**Trafficking protein particle complex subunit 2-like protein (TRAPPC2L) in Gallus gallus**

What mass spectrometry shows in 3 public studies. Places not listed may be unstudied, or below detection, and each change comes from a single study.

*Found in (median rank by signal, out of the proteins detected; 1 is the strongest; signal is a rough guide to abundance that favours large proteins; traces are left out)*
- brain	no. 2000 of 6300 (1 study)
- liver	no. 3100 of 5300 (1 study)
- chondrogenic micromass culture	no. 3900 of 5900 (1 study)

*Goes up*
- day 6 vs day 1 of chondrogenic culture, in chondrogenic micromass cultures from chicken embryonic limb bud chondroprogenitor cells: 1.6-fold (n=3)